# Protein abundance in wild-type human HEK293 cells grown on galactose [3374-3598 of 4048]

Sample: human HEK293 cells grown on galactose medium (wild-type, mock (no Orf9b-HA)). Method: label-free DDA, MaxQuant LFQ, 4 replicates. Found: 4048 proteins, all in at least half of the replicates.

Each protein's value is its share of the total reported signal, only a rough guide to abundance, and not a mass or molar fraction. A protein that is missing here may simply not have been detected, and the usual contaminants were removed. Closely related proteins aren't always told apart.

AT-rich interactive domain-containing protein 4B (ARID4B): 28 ppm, seen in 3 of 4; Leucine-rich repeat-containing protein 1 (LRRC1): 28 ppm; Nuclear respiratory factor 1 (NRF1): 28 ppm; General transcription factor IIH subunit 1 (GTF2H1): 28 ppm; Protein CUSTOS (CUSTOS): 28 ppm, seen in 3 of 4; Transmembrane 9 superfamily member 1 (TM9SF1): 28 ppm, seen in 3 of 4; Core-binding factor subunit beta (CBFB): 28 ppm; Transcription initiation factor IIE subunit beta (GTF2E2): 28 ppm; ORM1-like protein 1 (ORMDL1/ORMDL2): 28 ppm; Arfaptin-1 (ARFIP1): 28 ppm, seen in 3 of 4; Tyrosine-protein phosphatase non-receptor type 9 (PTPN9): 28 ppm; DNA-directed RNA polymerase III subunit RPC1 (POLR3A): 28 ppm; Serine/threonine-protein kinase Nek9 (NEK9): 28 ppm, seen in 3 of 4; Ribonuclease T2 (RNASET2): 28 ppm; Methylsterol monooxygenase 1 (MSMO1): 28 ppm, seen in 3 of 4; U6 snRNA-associated Sm-like protein LSm1 (LSM1): 28 ppm; HBS1-like protein (HBS1L): 28 ppm; UDP-N-acetylglucosamine transferase subunit ALG13 (ALG13): 28 ppm; Peroxisomal membrane protein PEX16 (PEX16): 28 ppm; Nucleoside diphosphate kinase 6 (NME6): 28 ppm, seen in 3 of 4; Programmed cell death protein 2-like (PDCD2L): 28 ppm; Sorting nexin-9 (SNX9): 28 ppm; SAGA-associated factor 29 (SGF29): 28 ppm, seen in 3 of 4; RAD50-interacting protein 1 (RINT1): 28 ppm; Striatin-3 (STRN3): 28 ppm, seen in 3 of 4; Zinc finger protein ZPR1 (ZPR1): 28 ppm.
Origin recognition complex subunit 4 (ORC4): 28 ppm; Glutaminyl-peptide cyclotransferase-like protein (QPCTL): 28 ppm; Target of EGR1 protein 1 (TOE1): 28 ppm; Protein farnesyltransferase/geranylgeranyltransferase type-1 subunit alpha (FNTA): 28 ppm; Protein timeless homolog (TIMELESS): 28 ppm; Glycerol-3-phosphate dehydrogenase 1-like protein (GPD1L): 28 ppm, seen in 2 of 4; Interferon-induced protein with tetratricopeptide repeats 5 (IFIT5): 28 ppm; Peptidyl-prolyl cis-trans isomerase FKBP14 (FKBP14): 27 ppm; Mannose-1-phosphate guanylyltransferase catalytic subunit beta (GMPPB): 27 ppm; Tyrosine-protein kinase CSK (CSK): 27 ppm; Golgi SNAP receptor complex member 2 (GOSR2): 27 ppm; Kinesin-like protein KIF2C (KIF2C): 27 ppm; Transcriptional regulator Kaiso (ZBTB33): 27 ppm; CDC42 small effector protein 2 (CDC42SE2): 27 ppm, seen in 3 of 4; Phosphatidylinositol N-acetylglucosaminyltransferase subunit A (PIGA): 27 ppm, seen in 3 of 4; Calcium/calmodulin-dependent protein kinase type 1 (CAMK1): 27 ppm; Kanadaptin (SLC4A1AP): 27 ppm; DNA ligase 1 (LIG1): 27 ppm; Coiled-coil domain-containing protein 22 (CCDC22): 27 ppm; Dynactin subunit 4 (DCTN4): 27 ppm; Lethal(2) giant larvae protein homolog 1 (LLGL1): 27 ppm; SWI/SNF-related matrix-associated actin-dependent regulator of chromatin subfamily A member 2 (SMARCA2): 27 ppm; Ribose-5-phosphate isomerase (RPIA): 27 ppm; Protein O-glucosyltransferase 1 (POGLUT1): 27 ppm; Methyl-CpG-binding domain protein 2 (MBD2): 27 ppm; tRNA (adenine(58)-N(1))-methyltransferase non-catalytic subunit TRM6 (TRMT6): 27 ppm.
DNA (cytosine-5)-methyltransferase 3A (DNMT3A): 27 ppm; Protein HEXIM1 (HEXIM1): 27 ppm, seen in 3 of 4; GPALPP motifs-containing protein 1 (GPALPP1): 27 ppm; Rho guanine nucleotide exchange factor 7 (ARHGEF7): 27 ppm; Protein C-mannosyl-transferase DPY19L1 (DPY19L1): 27 ppm; Structural maintenance of chromosomes protein 6 (SMC6): 27 ppm, seen in 3 of 4; Gamma-tubulin complex component 2 (TUBGCP2): 27 ppm; Pericentrin (PCNT): 27 ppm; Opioid growth factor receptor (OGFR): 27 ppm, seen in 3 of 4; Coiled-coil domain-containing protein 43 (CCDC43): 27 ppm; Sialidase-1 (NEU1): 27 ppm; WW domain-binding protein 2 (WBP2): 27 ppm, seen in 2 of 4; Protein pelota homolog (PELO): 26 ppm; Transcription termination factor 3, mitochondrial (MTERF3): 26 ppm; POU domain, class 2, transcription factor 1 (POU2F1/POU2F2): 26 ppm; Cell division cycle-associated protein 2 (CDCA2): 26 ppm; Sorting nexin-12 (SNX12): 26 ppm; Golgi-associated PDZ and coiled-coil motif-containing protein (GOPC): 26 ppm; Queuine tRNA-ribosyltransferase accessory subunit 2 (QTRT2): 26 ppm; Pre-B-cell leukemia transcription factor 1 (PBX1): 26 ppm; Chronophin (PDXP): 26 ppm; Biorientation of chromosomes in cell division protein 1-like 1 (BOD1L1): 26 ppm; Lysosomal cobalamin transport escort protein LMBD1 (LMBRD1): 26 ppm, seen in 3 of 4; Neurabin-2 (PPP1R9B): 26 ppm; N-alpha-acetyltransferase 20 (NAA20): 26 ppm; Annexin A4 (ANXA4): 26 ppm.
BRISC and BRCA1-A complex member 2 (BABAM2): 26 ppm, seen in 3 of 4; Acyl-coenzyme A thioesterase THEM4 (THEM4): 26 ppm; DNA primase large subunit (PRIM2): 26 ppm; Ras-related protein Rab-12 (RAB12): 26 ppm; E3 ubiquitin-protein ligase UHRF2 (UHRF2): 26 ppm; WD repeat-containing protein 70 (WDR70): 26 ppm; Dyslexia-associated protein KIAA0319-like protein (KIAA0319L): 26 ppm; Estradiol 17-beta-dehydrogenase 11 (HSD17B11): 26 ppm; Mediator of RNA polymerase II transcription subunit 1 (MED1): 26 ppm; ADP-ribosylation factor-like protein 2 (ARL2): 26 ppm; 3-ketodihydrosphingosine reductase (KDSR): 26 ppm; Insulin-like growth factor 1 receptor (IGF1R): 26 ppm; Galactokinase (GALK1): 26 ppm, seen in 3 of 4; Peregrin (BRPF1): 26 ppm; Endonuclease G, mitochondrial (ENDOG): 26 ppm; GRIP1-associated protein 1 (GRIPAP1): 26 ppm; RUS family member 1 (RUSF1): 26 ppm; Neuronal calcium sensor 1 (NCS1): 26 ppm, seen in 2 of 4; Putative E3 ubiquitin-protein ligase UBR7 (UBR7): 26 ppm; N-acetyltransferase ESCO2 (ESCO2): 26 ppm; Angio-associated migratory cell protein (AAMP): 26 ppm; HEAT repeat-containing protein 3 (HEATR3): 26 ppm; FAS-associated factor 1 (FAF1): 26 ppm; Tudor-interacting repair regulator protein (NUDT16L1): 26 ppm; Transmembrane protein 106B (TMEM106B): 26 ppm; tRNA N6-adenosine threonylcarbamoyltransferase (OSGEP): 26 ppm.
Shootin-1 (SHTN1): 25 ppm; Caveolae-associated protein 1 (CAVIN1): 25 ppm; BAR/IMD domain-containing adapter protein 2 (BAIAP2): 25 ppm, seen in 2 of 4; tRNA (cytidine(32)/guanosine(34)-2'-O)-methyltransferase (FTSJ1): 25 ppm; Tudor and KH domain-containing protein (TDRKH): 25 ppm, seen in 3 of 4; Exocyst complex component 8 (EXOC8): 25 ppm, seen in 3 of 4; Chromobox protein homolog 2 (CBX2): 25 ppm; Induced myeloid leukemia cell differentiation protein Mcl-1 (MCL1): 25 ppm; Mediator of RNA polymerase II transcription subunit 23 (MED23): 25 ppm; Ubiquitin-like domain-containing CTD phosphatase 1 (UBLCP1): 25 ppm; Junctional adhesion molecule A (F11R): 25 ppm; NAD-capped RNA hydrolase NUDT12 (NUDT12): 25 ppm; Endoplasmic reticulum protein SC65 (P3H4): 25 ppm; Putative hydrolase DDAH2 (DDAH2): 25 ppm, seen in 3 of 4; Leucine-rich repeat and calponin homology domain-containing protein 2 (LRCH2): 25 ppm; Deoxyguanosine kinase, mitochondrial (DGUOK): 25 ppm; BRISC and BRCA1-A complex member 1 (BABAM1): 25 ppm; MICAL-like protein 1 (MICALL1): 25 ppm; Serine/threonine-protein kinase VRK3 (VRK3): 25 ppm; Putative GTP-binding protein 6 (GTPBP6): 25 ppm; Ankyrin-3 (ANK3): 25 ppm; Protein LZIC (LZIC): 25 ppm; Plasma membrane calcium-transporting ATPase 4 (ATP2B4): 25 ppm; Biogenesis of lysosome-related organelles complex 1 subunit 2 (BLOC1S2): 25 ppm, seen in 3 of 4; Serine/arginine-rich splicing factor 8 (SRSF8): 25 ppm, seen in 3 of 4; Glutamine amidotransferase-like class 1 domain-containing protein 1 (GATD1): 25 ppm.
Ribonucleoprotein PTB-binding 2 (RAVER2): 25 ppm; Ras-responsive element-binding protein 1 (RREB1): 25 ppm; Required for meiotic nuclear division protein 1 homolog (RMND1): 25 ppm; Major centromere autoantigen B (CENPB): 25 ppm; Sentrin-specific protease 1 (SENP1): 25 ppm, seen in 3 of 4; E3 ubiquitin-protein ligase ARIH1 (ARIH1): 25 ppm; Activating signal cointegrator 1 complex subunit 3 (ASCC3): 25 ppm; DNA replication complex GINS protein PSF2 (GINS2): 25 ppm, seen in 3 of 4; Enoyl-[acyl-carrier-protein] reductase, mitochondrial (MECR): 25 ppm; Serine hydroxymethyltransferase, cytosolic (SHMT1): 24 ppm; Guided entry of tail-anchored proteins factor 1 (GET1): 24 ppm; Haloacid dehalogenase-like hydrolase domain-containing protein 3 (HDHD3): 24 ppm; Constitutive coactivator of PPAR-gamma-like protein 1 (FAM120A): 24 ppm; Cytochrome b-245 light chain (CYBA): 24 ppm, seen in 2 of 4; Microtubule-associated protein 1S (MAP1S): 24 ppm; Dihydropteridine reductase (QDPR): 24 ppm; Deoxyribose-phosphate aldolase (DERA): 24 ppm; Serine/threonine-protein phosphatase 4 regulatory subunit 2 (PPP4R2): 24 ppm; MAX gene-associated protein (MGA): 24 ppm; Microprocessor complex subunit DGCR8 (DGCR8): 24 ppm; RNA-binding protein 5 (RBM5): 24 ppm; Tyrosine-protein phosphatase non-receptor type 13 (PTPN13): 24 ppm; PSME3-interacting protein (PSME3IP1): 24 ppm, seen in 3 of 4; Fas apoptotic inhibitory molecule 1 (FAIM): 24 ppm; ARF GTPase-activating protein GIT1 (GIT1): 24 ppm; Epidermal growth factor receptor substrate 15-like 1 (EPS15L1): 24 ppm.
Ras-related GTP-binding protein C (RRAGC/RRAGD): 24 ppm; Mannosyl-oligosaccharide 1,2-alpha-mannosidase IB (MAN1A2): 24 ppm, seen in 3 of 4; Ankyrin repeat and KH domain-containing protein 1 (ANKHD1): 24 ppm; Nuclear receptor-binding protein (NRBP1): 24 ppm; Deubiquitinase OTUD6B (OTUD6B): 24 ppm; Histone-lysine N-methyltransferase SUV39H2 (SUV39H2): 24 ppm; RNA/RNP complex-1-interacting phosphatase (DUSP11): 24 ppm; Translation factor GUF1, mitochondrial (GUF1): 24 ppm, seen in 3 of 4; Actin-related protein 6 (ACTR6): 24 ppm; Spliceosome-associated protein CWC27 homolog (CWC27): 24 ppm; Transmembrane protein 126A (TMEM126A): 24 ppm, seen in 3 of 4; Oxidoreductase NAD-binding domain-containing protein 1 (OXNAD1): 24 ppm, seen in 3 of 4; Coiled-coil domain-containing protein 90B, mitochondrial (CCDC90B): 24 ppm; Protein TASOR (TASOR): 24 ppm; Lys-63-specific deubiquitinase BRCC36 (BRCC3): 24 ppm; Phosphatidylserine lipase ABHD16A (ABHD16A): 24 ppm; Vascular endothelial zinc finger 1 (VEZF1): 24 ppm; NAD-dependent protein deacetylase sirtuin-2 (SIRT2): 24 ppm; Phosphopantothenate--cysteine ligase (PPCS): 24 ppm; GDP-mannose 4,6 dehydratase (GMDS): 24 ppm; Lengsin (LGSN): 24 ppm, seen in 3 of 4; Rho-related GTP-binding protein RhoB (RHOB): 24 ppm; Mitotic-spindle organizing protein 2A (MZT2A/MZT2B): 24 ppm; Box C/D snoRNA protein 1 (ZNHIT6): 24 ppm; Gem-associated protein 7 (GEMIN7): 24 ppm, seen in 2 of 4; Anoctamin-6 (ANO6): 23 ppm.
Nitric oxide-associated protein 1 (NOA1): 23 ppm; PDZ domain-containing protein 8 (PDZD8): 23 ppm; Condensin-2 complex subunit G2 (NCAPG2): 23 ppm, seen in 3 of 4; Mediator of RNA polymerase II transcription subunit 15 (MED15): 23 ppm; ATP-dependent RNA helicase DHX29 (DHX29): 23 ppm; Mortality factor 4-like protein 2 (MORF4L2): 23 ppm; Serine dehydratase-like (SDSL): 23 ppm; Signal transducer and activator of transcription 3 (STAT3): 23 ppm; Volume-regulated anion channel subunit LRRC8A (LRRC8A): 23 ppm; LETM1 domain-containing protein 1 (LETMD1): 23 ppm, seen in 3 of 4; Mitogen-activated protein kinase 9 (MAPK9/MAPK10): 23 ppm; Schlafen family member 11 (SLFN11): 23 ppm; Ras-related protein Rab-24 (RAB24): 23 ppm, seen in 3 of 4; Mediator of RNA polymerase II transcription subunit 14 (MED14): 23 ppm; NADH dehydrogenase [ubiquinone] flavoprotein 3, mitochondrial (NDUFV3): 23 ppm, seen in 3 of 4; Surfeit locus protein 2 (SURF2): 23 ppm; Palmitoyltransferase ZDHHC13 (ZDHHC13): 23 ppm, seen in 3 of 4; Exocyst complex component 4 (EXOC4): 23 ppm; RalBP1-associated Eps domain-containing protein 1 (REPS1): 23 ppm; Ataxin-2 (ATXN2): 23 ppm; Protein flightless-1 homolog (FLII): 23 ppm; Protein kinase C iota type (PRKCI): 23 ppm; CCHC-type zinc finger nucleic acid binding protein (CNBP): 23 ppm; Telomerase Cajal body protein 1 (WRAP53): 23 ppm; SAP30-binding protein (SAP30BP): 23 ppm; AT-rich interactive domain-containing protein 1B (ARID1B): 23 ppm.
Protein phosphatase 1F (PPM1F): 23 ppm; Developmentally-regulated GTP-binding protein 2 (DRG2): 23 ppm; Integrin alpha-6 (ITGA6): 23 ppm, seen in 3 of 4; General transcription and DNA repair factor IIH helicase/translocase subunit XPB (ERCC3): 23 ppm; Receptor-type tyrosine-protein phosphatase kappa (PTPRK): 23 ppm; Tether containing UBX domain for GLUT4 (ASPSCR1): 23 ppm; Transcription factor 20 (TCF20): 23 ppm; Protein FAM234A (FAM234A): 22 ppm, seen in 3 of 4; Methionine--tRNA ligase, mitochondrial (MARS2): 22 ppm; Mediator of RNA polymerase II transcription subunit 12 (MED12): 22 ppm, seen in 3 of 4; E3 SUMO-protein ligase CBX4 (CBX4): 22 ppm, seen in 3 of 4; Integrin alpha-4 (ITGA4): 22 ppm; Ectonucleotide pyrophosphatase/phosphodiesterase family member 1 (ENPP1): 22 ppm, seen in 3 of 4; DNA replication complex GINS protein PSF3 (GINS3): 22 ppm, seen in 3 of 4; Bis(5'-nucleosyl)-tetraphosphatase [asymmetrical] (NUDT2): 22 ppm, seen in 3 of 4; Deoxyhypusine synthase (DHPS): 22 ppm, seen in 3 of 4; Nuclear transcription factor Y subunit beta (NFYB): 22 ppm, seen in 2 of 4.